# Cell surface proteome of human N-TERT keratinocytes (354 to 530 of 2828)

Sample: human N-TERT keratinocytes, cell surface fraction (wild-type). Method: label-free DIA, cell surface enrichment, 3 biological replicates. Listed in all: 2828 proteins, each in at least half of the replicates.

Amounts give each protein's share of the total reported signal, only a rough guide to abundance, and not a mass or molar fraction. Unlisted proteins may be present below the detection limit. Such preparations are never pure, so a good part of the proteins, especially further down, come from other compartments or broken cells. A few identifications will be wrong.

| gene | protein name | share (%) | found in | usual location |
| --- | --- | --- | --- | --- |
| IFNGR1 | Interferon gamma receptor 1 | 0.029 | 3/3 | cell membrane |
| MTDH | Protein LYRIC | 0.029 | 3/3 | endoplasmic reticulum and nucleus |
| ANPEP | Aminopeptidase N | 0.029 | 3/3 | cell membrane |
| HSP90AA1 | Heat shock protein HSP 90-alpha | 0.029 | 3/3 | nucleus and cytoplasm |
| AMIGO2 | Amphoterin-induced protein 2 | 0.028 | 3/3 | cell membrane and nucleus |
| AIFM1 | Apoptosis-inducing factor 1, mitochondrial | 0.028 | 3/3 | mitochondrion and cytoplasm |
| CCT7 | T-complex protein 1 subunit eta | 0.028 | 3/3 | cytoplasm |
| TMOD3 | Tropomodulin-3 | 0.028 | 3/3 | cytoplasm and cytoskeleton |
| VDAC1 | Non-selective voltage-gated ion channel VDAC1 | 0.028 | 3/3 | mitochondrion and cell membrane |
| GLS | Glutaminase kidney isoform, mitochondrial | 0.028 | 3/3 | mitochondrion and cytoplasm |
| ADAM15 | Disintegrin and metalloproteinase domain-containing protein 15 | 0.028 | 3/3 | endomembrane system and cell junction |
| CPOX | Oxygen-dependent coproporphyrinogen-III oxidase, mitochondrial | 0.028 | 3/3 | mitochondrion |
| SLC6A11 | Sodium- and chloride-dependent GABA transporter 3 | 0.028 | 3/3 | cell membrane |
| PTPRM | Receptor-type tyrosine-protein phosphatase mu | 0.028 | 3/3 | cell membrane |
| SCP2 | Sterol carrier protein 2 | 0.028 | 3/3 | peroxisome and cytoplasm |
| RAB6A | Ras-related protein Rab-6A | 0.028 | 3/3 | Golgi and cytoplasmic vesicle |
| EFR3A | Protein EFR3 homolog A | 0.028 | 3/3 | cell membrane and cytoplasm |
| VCP | Transitional endoplasmic reticulum ATPase | 0.028 | 3/3 | cytoplasm and cytosol |
| RPN2 | Dolichyl-diphosphooligosaccharide--protein glycosyltransferase subunit 2 | 0.027 | 3/3 | endoplasmic reticulum |
| TAGLN2 | Transgelin-2 | 0.027 | 3/3 |  |
| IL4R | Interleukin-4 receptor subunit alpha | 0.027 | 3/3 | cell membrane and secreted |
| LRP1 | Prolow-density lipoprotein receptor-related protein 1 | 0.027 | 3/3 | cell membrane and membrane |
| GAPDH | Glyceraldehyde-3-phosphate dehydrogenase | 0.027 | 3/3 | cytoplasm and cytosol |
| SLC39A14 | Metal cation symporter ZIP14 | 0.027 | 3/3 | cell membrane and apical cell membrane |
| DSTN | Destrin | 0.027 | 3/3 |  |
| TENM3 | Teneurin-3 | 0.027 | 3/3 | cell membrane and cell projection |
| MYO1B | Unconventional myosin-Ib | 0.027 | 3/3 |  |
| EIF3L | Eukaryotic translation initiation factor 3 subunit L | 0.027 | 3/3 | cytoplasm |
| THBS2 | Thrombospondin-2 | 0.027 | 3/3 |  |
| SDC4 | Syndecan-4 | 0.026 | 3/3 | membrane and secreted |
| KPNB1 | Importin subunit beta-1 | 0.026 | 3/3 | cytoplasm and nucleus |
| RAB10 | Ras-related protein Rab-10 | 0.026 | 3/3 | cytoplasmic vesicle membrane and Golgi |
| ANXA11 | Annexin A11 | 0.026 | 3/3 | cytoplasm and melanosome |
| PTGES3 | Prostaglandin E synthase 3 | 0.026 | 3/3 | cytoplasm |
| SLC39A10 | Zinc transporter ZIP10 | 0.026 | 3/3 | cell membrane and apical cell membrane |
| PCBP2 | Poly(rC)-binding protein 2 | 0.026 | 3/3 | nucleus and cytoplasm |
| ATP2B1 | Plasma membrane calcium-transporting ATPase 1 | 0.026 | 3/3 | cell membrane and basolateral cell membrane |
| LGALS3BP | Galectin-3-binding protein | 0.026 | 3/3 | secreted and extracellular space |
| PTPRA | Receptor-type tyrosine-protein phosphatase alpha | 0.026 | 3/3 | cell membrane and cell junction |
| P4HA2 | Prolyl 4-hydroxylase subunit alpha-2 | 0.025 | 3/3 | endoplasmic reticulum |
| PALLD | Palladin | 0.025 | 3/3 | cytoplasm and cytoskeleton |
| TXNDC5 | Thioredoxin domain-containing protein 5 | 0.025 | 3/3 | endoplasmic reticulum |
| HK1 | Hexokinase-1 | 0.025 | 3/3 | mitochondrion and cytoplasm |
| PRDX4 | Peroxiredoxin-4 | 0.025 | 3/3 | cytoplasm and endoplasmic reticulum |
| CPT1A | Carnitine O-palmitoyltransferase 1, liver isoform | 0.025 | 3/3 | mitochondrion |
| ENDOD1 | Endonuclease domain-containing 1 protein | 0.025 | 3/3 | secreted |
| ARF4/ARF5 | ADP-ribosylation factor 4 | 0.025 | 3/3 | Golgi and membrane |
| DBN1 | Drebrin | 0.025 | 3/3 | cytoplasm and cell projection |
| RELL1 | RELT-like protein 1 | 0.025 | 3/3 | cell membrane |
| APOE | Apolipoprotein E | 0.025 | 3/3 | secreted and extracellular space |
| ATRN | Attractin | 0.025 | 3/3 | cell membrane and secreted |
| LAMTOR3 | Ragulator complex protein LAMTOR3 | 0.025 | 3/3 | late endosome membrane |
| PLP2 | Proteolipid protein 2 | 0.024 | 3/3 | membrane |
| MDH2 | Malate dehydrogenase, mitochondrial | 0.024 | 3/3 | mitochondrion |
| TMEM132A | Transmembrane protein 132A | 0.024 | 3/3 | Golgi and endoplasmic reticulum |
| DSG3 | Desmoglein-3 | 0.024 | 3/3 | cell membrane and cell junction |
| GNB2 | Guanine nucleotide-binding protein G(I)/G(S)/G(T) subunit beta-2 | 0.024 | 3/3 | cytoplasm and perinuclear region |
| HNRNPH1 | Heterogeneous nuclear ribonucleoprotein H | 0.024 | 3/3 | nucleus and nucleoplasm |
| OCIAD1 | OCIA domain-containing protein 1 | 0.024 | 3/3 | endosome |
| CTNNA2/CTNNA1 | Catenin alpha-2 | 0.024 | 3/3 | cell membrane and cytoplasm |
| RAP2A/RAP2B | Ras-related protein Rap-2a | 0.024 | 3/3 | midbody and cell projection |
| AK4 | Adenylate kinase 4, mitochondrial | 0.024 | 3/3 | mitochondrion |
| PDCD1LG2 | Programmed cell death 1 ligand 2 | 0.024 | 3/3 | secreted and endomembrane system |
| CAPNS1 | Calpain small subunit 1 | 0.023 | 3/3 | cytoplasm and cell membrane |
| BTN3A3 | Butyrophilin subfamily 3 member A3 | 0.023 | 3/3 | cell membrane |
| CCT8 | T-complex protein 1 subunit theta | 0.023 | 3/3 | cytoplasm and cytoskeleton |
| NUP50 | Nuclear pore complex protein Nup50 | 0.023 | 3/3 | nucleus and nuclear pore complex |
| SERPINB5 | Serpin B5 | 0.023 | 3/3 | secreted and extracellular space |
| BTN2A1 | Butyrophilin subfamily 2 member A1 | 0.023 | 3/3 | membrane |
| TM9SF2 | Transmembrane 9 superfamily member 2 | 0.023 | 3/3 | endosome membrane and Golgi |
| FZD6 | Frizzled-6 | 0.023 | 3/3 | membrane and cell membrane |
| RAB5B | Ras-related protein Rab-5B | 0.023 | 3/3 | cell membrane and early endosome membrane |
| HADHB | Trifunctional enzyme subunit beta, mitochondrial | 0.023 | 3/3 | mitochondrion and endoplasmic reticulum |
| UFL1 | E3 UFM1-protein ligase 1 | 0.023 | 3/3 | endoplasmic reticulum and cytoplasm |
| SLC20A2 | Sodium-dependent phosphate transporter 2 | 0.023 | 3/3 | cell membrane and apical cell membrane |
| HADH | Hydroxyacyl-coenzyme A dehydrogenase, mitochondrial | 0.023 | 3/3 | mitochondrion |
| P4HA1 | Prolyl 4-hydroxylase subunit alpha-1 | 0.023 | 3/3 | endoplasmic reticulum |
| SFXN3 | Sideroflexin-3 | 0.023 | 3/3 | mitochondrion |
| CYP51A1 | Lanosterol 14-alpha demethylase | 0.022 | 3/3 | endoplasmic reticulum and microsome membrane |
| STAT1 | Signal transducer and activator of transcription 1-alpha/beta | 0.022 | 3/3 | cytoplasm and nucleus |
| SCO1 | Protein SCO1 homolog, mitochondrial | 0.022 | 3/3 | mitochondrion |
| OAS2 | 2'-5'-oligoadenylate synthase 2 | 0.022 | 3/3 | cytoplasm and perinuclear region |
| LMAN2 | Vesicular integral-membrane protein VIP36 | 0.022 | 3/3 | endoplasmic reticulum and Golgi |
| TRIM29 | Tripartite motif-containing protein 29 | 0.022 | 3/3 | cytoplasm and lysosome |
| BMPR2 | Bone morphogenetic protein receptor type-2 | 0.022 | 3/3 | cell membrane |
| PLAUR | Urokinase plasminogen activator surface receptor | 0.022 | 3/3 | cell membrane and cell projection |
| FAM234A | Protein FAM234A | 0.022 | 3/3 | membrane |
| HLA-E | HLA class I histocompatibility antigen, alpha chain E | 0.022 | 3/3 | cell membrane and Golgi |
| VAT1 | Synaptic vesicle membrane protein VAT-1 homolog | 0.022 | 3/3 | cytoplasm and mitochondrion |
| ACLY | ATP-citrate synthase | 0.022 | 3/3 | cytoplasm and cytosol |
| CDC42 | Cell division control protein 42 homolog | 0.022 | 3/3 | cell membrane and cytoplasm |
| PRDX3 | Thioredoxin-dependent peroxide reductase, mitochondrial | 0.022 | 3/3 | mitochondrion and cytoplasm |
| SLC25A5 | ADP/ATP translocase 2 | 0.021 | 3/3 | mitochondrion and membrane |
| EFHD2 | EF-hand domain-containing protein D2 | 0.021 | 3/3 | membrane raft |
| RCN1 | Reticulocalbin-1 | 0.021 | 3/3 | endoplasmic reticulum |
| RAET1G/ULBP2 | UL-16 binding protein 5 | 0.021 | 3/3 | cell membrane and endoplasmic reticulum |
| TPM2 | Tropomyosin beta chain | 0.021 | 3/3 | cytoplasm and cytoskeleton |
| GOT2 | Aspartate aminotransferase, mitochondrial | 0.021 | 3/3 | mitochondrion and cell membrane |
| JAG1 | Protein jagged-1 | 0.021 | 3/3 | membrane and cell membrane |
| ARL8B | ADP-ribosylation factor-like protein 8B | 0.021 | 3/3 | late endosome membrane and lysosome |
| HNRNPK | Heterogeneous nuclear ribonucleoprotein K | 0.021 | 3/3 | cytoplasm and nucleus |
| LUC7L2 | Putative RNA-binding protein Luc7-like 2 | 0.021 | 3/3 | nucleus and nucleoplasm |
| CTNNB1 | Catenin beta-1 | 0.021 | 3/3 | cytoplasm and nucleus |
| CPD | Carboxypeptidase D | 0.021 | 3/3 | cell membrane |
| MICA | MHC class I polypeptide-related sequence A | 0.021 | 3/3 | cell membrane and cytoplasm |
| SLC4A2 | Anion exchange protein 2 | 0.021 | 3/3 | apical cell membrane and basolateral cell membrane |
| AHNAK2 | Protein AHNAK2 | 0.021 | 3/3 | nucleus |
| DPM3 | Dolichol-phosphate mannosyltransferase subunit 3 | 0.021 | 3/3 | endoplasmic reticulum |
| SPTAN1 | Spectrin alpha chain, non-erythrocytic 1 | 0.021 | 3/3 | cytoplasm and cytoskeleton |
| CAT | Catalase | 0.021 | 3/3 | peroxisome |
| RDH11 | Retinol dehydrogenase 11 | 0.021 | 3/3 | endoplasmic reticulum |
| TPM1 | Tropomyosin alpha-1 chain | 0.021 | 3/3 | cytoplasm and cytoskeleton |
| RAC1 | Ras-related C3 botulinum toxin substrate 1 | 0.021 | 3/3 | cell membrane and melanosome |
| PLOD2 | Procollagen-lysine,2-oxoglutarate 5-dioxygenase 2 | 0.021 | 3/3 | rough endoplasmic reticulum membrane |
| PRDX2 | Peroxiredoxin-2 | 0.021 | 3/3 | cytoplasm |
| YES1 | Tyrosine-protein kinase Yes | 0.02 | 3/3 | cell membrane and cytoplasm |
| RPS28 | Small ribosomal subunit protein eS28 | 0.02 | 3/3 | cytoplasm and cytosol |
| CYB5R1 | NADH-cytochrome b5 reductase 1 | 0.02 | 3/3 | membrane |
| TYRO3 | Tyrosine-protein kinase receptor TYRO3 | 0.02 | 3/3 | cell membrane |
| THSD1 | Thrombospondin type-1 domain-containing protein 1 | 0.02 | 3/3 | endosome membrane and cell junction |
| EIF4A3/EIF4A1/EIF4A2 | Eukaryotic initiation factor 4A-III | 0.02 | 3/3 | nucleus and cytoplasm |
| EMD | Emerin | 0.02 | 3/3 | nucleus |
| PDLIM1 | PDZ and LIM domain protein 1 | 0.02 | 3/3 | cytoplasm and cytoskeleton |
| IARS1 | Isoleucine--tRNA ligase, cytoplasmic | 0.02 | 3/3 | cytoplasm and cytosol |
| RPS3 | Small ribosomal subunit protein uS3 | 0.02 | 3/3 | cytoplasm and nucleus |
| HNRNPF | Heterogeneous nuclear ribonucleoprotein F | 0.02 | 3/3 | nucleus and nucleoplasm |
| FGFBP1 | Fibroblast growth factor-binding protein 1 | 0.02 | 3/3 | secreted and extracellular space |
| GNAI1 | Guanine nucleotide-binding protein G(i) subunit alpha-1 | 0.02 | 3/3 | nucleus and cytoplasm |
| OAT | Ornithine aminotransferase, mitochondrial | 0.02 | 3/3 | mitochondrion |
| NOTCH2 | Neurogenic locus notch homolog protein 2 | 0.02 | 3/3 | cell membrane and nucleus |
| DHCR24 | Delta(24)-sterol reductase | 0.02 | 3/3 | endoplasmic reticulum and Golgi |
| HSPA1A/HSPA1B | Heat shock 70 kDa protein 1A | 0.02 | 3/3 | cytoplasm and nucleus |
| MLEC | Malectin | 0.02 | 3/3 | endoplasmic reticulum |
| ENG | Endoglin | 0.02 | 3/3 | cell membrane |
| FAT1 | Protocadherin Fat 1 | 0.02 | 3/3 | cell membrane and nucleus |
| IQGAP1 | Ras GTPase-activating-like protein IQGAP1 | 0.02 | 3/3 | cell membrane and nucleus |
| ULBP2 | UL16-binding protein 2 | 0.02 | 3/3 | cell membrane and endoplasmic reticulum |
| DDOST | Dolichyl-diphosphooligosaccharide--protein glycosyltransferase 48 kDa subunit | 0.02 | 3/3 | endoplasmic reticulum |
| ECE1 | Endothelin-converting enzyme 1 | 0.02 | 3/3 | cell membrane |
| EFNB3 | Ephrin-B3 | 0.02 | 3/3 | membrane |
| ELMOD2 | ELMO domain-containing protein 2 | 0.02 | 3/3 |  |
| PON2 | Serum paraoxonase/arylesterase 2 | 0.02 | 3/3 | membrane |
| SRC | Proto-oncogene tyrosine-protein kinase Src | 0.02 | 3/3 | cell membrane and mitochondrion |
| CARM1 | Histone-arginine methyltransferase CARM1 | 0.02 | 3/3 | nucleus and cytoplasm |
| TOMM70 | Mitochondrial import receptor subunit TOM70 | 0.02 | 3/3 | mitochondrion |
| FKBP8 | Peptidyl-prolyl cis-trans isomerase FKBP8 | 0.019 | 3/3 | mitochondrion |
| CD99L2 | CD99 antigen-like protein 2 | 0.019 | 3/3 | cell membrane and cell junction |
| RAB5C | Ras-related protein Rab-5C | 0.019 | 3/3 | cell membrane and early endosome membrane |
| NRP2 | Neuropilin-2 | 0.019 | 3/3 | membrane and secreted |
| SYPL1 | Synaptophysin-like protein 1 | 0.019 | 3/3 | cytoplasmic vesicle membrane and melanosome |
| DNAJC3 | DnaJ homolog subfamily C member 3 | 0.019 | 3/3 | endoplasmic reticulum |
| TOR1AIP2 | Torsin-1A-interacting protein 2 | 0.019 | 3/3 | endoplasmic reticulum and nucleus |
| DDX3X/DDX3Y | ATP-dependent RNA helicase DDX3X | 0.019 | 3/3 | cell membrane and nucleus |
| SLC7A6 | Y+L amino acid transporter 2 | 0.019 | 3/3 | cell membrane |
| CTTN | Src substrate cortactin | 0.019 | 3/3 | cytoplasm and cytoskeleton |
| COLGALT1 | Procollagen galactosyltransferase 1 | 0.019 | 3/3 | endoplasmic reticulum |
| KIF1B | Kinesin-like protein KIF1B | 0.019 | 2/3 | cytoplasm and cytoskeleton |
| BCAP31 | B-cell receptor-associated protein 31 | 0.019 | 3/3 | endoplasmic reticulum |
| CTSB | Cathepsin B | 0.019 | 3/3 | lysosome and melanosome |
| LGALS8 | Galectin-8 | 0.019 | 3/3 | cytoplasmic vesicle and cytoplasm |
| LPCAT1 | Lysophosphatidylcholine acyltransferase 1 | 0.019 | 3/3 | endoplasmic reticulum and Golgi |
| PPP1R18 | Phostensin | 0.019 | 3/3 | cytoplasm and cytoskeleton |
| REEP5 | Receptor expression-enhancing protein 5 | 0.019 | 3/3 | endoplasmic reticulum and sarcoplasmic reticulum membrane |
| NOMO1/NOMO2 | BOS complex subunit NOMO1 | 0.019 | 3/3 | endoplasmic reticulum |
| VCL | Vinculin | 0.019 | 3/3 | cell membrane and cell junction |
| PI4K2A | Phosphatidylinositol 4-kinase type 2-alpha | 0.018 | 3/3 | Golgi and membrane raft |
| DSC3 | Desmocollin-3 | 0.018 | 3/3 | cell membrane and cell junction |
| FKBP9 | Peptidyl-prolyl cis-trans isomerase FKBP9 | 0.018 | 3/3 | endoplasmic reticulum |
| IFNAR1 | Interferon alpha/beta receptor 1 | 0.018 | 3/3 | cell membrane and late endosome |
| FLVCR1 | Choline/ethanolamine transporter FLVCR1 | 0.018 | 3/3 | cell membrane and mitochondrion |
| TXNDC12 | Thioredoxin domain-containing protein 12 | 0.018 | 3/3 | endoplasmic reticulum |
| HSPG2 | Basement membrane-specific heparan sulfate proteoglycan core protein | 0.018 | 3/3 | secreted and extracellular space |
| NUCB1 | Nucleobindin-1 | 0.018 | 3/3 | Golgi and cytoplasm |
| POR | NADPH--cytochrome P450 reductase | 0.018 | 3/3 | endoplasmic reticulum |
| TM9SF4 | Transmembrane 9 superfamily member 4 | 0.018 | 3/3 | membrane and Golgi |
| TOR1AIP1 | Torsin-1A-interacting protein 1 | 0.018 | 3/3 | nucleus |
| ISOC1 | Isochorismatase domain-containing protein 1 | 0.018 | 3/3 |  |